**Bos taurus SERPINE2 – Serine protease inhibitor clade E member 2**

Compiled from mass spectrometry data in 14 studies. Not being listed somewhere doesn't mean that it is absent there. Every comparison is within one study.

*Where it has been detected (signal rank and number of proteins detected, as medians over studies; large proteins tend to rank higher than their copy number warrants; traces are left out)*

• cumulus cells | rank 73 of 2100 (1 study)
• 8-12 cell embryo | rank 110 of 1600 (1 study)
• embryo | rank 120 of 1700 (1 study)
• 4-6 cell embryo | rank 140 of 1600 (1 study)
• oocytes | rank 260 of 700 (2 studies, 240 to 280)
• sperm | rank 580 of 1700 (3 studies, 280 to 1600)
• blastocyst | rank 710 of 2200 (2 studies, 260 to 1200)
• myoblasts | rank 2200 of 4800 (1 study)

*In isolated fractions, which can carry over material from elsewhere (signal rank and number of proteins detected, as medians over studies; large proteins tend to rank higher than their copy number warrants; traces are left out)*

• seminal plasma, extracellular vesicles | rank 35 of 1800 (1 study)
• vitreous humor, extracellular vesicles | rank 220 of 970 (1 study)
• uterine fluid, extracellular vesicles | rank 330 of 1200 (1 study)

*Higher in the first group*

• corpus luteum of German Fleckvieh dairy cows | estrous cycle day 8-12 vs day 5-7 | 4.5x (n=8)

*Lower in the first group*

• culture medium of knee articular cartilage explants from 1-2-week-old calves | TNFα/IL-6/sIL-6R cytokines vs untreated | 1.9x (n=3)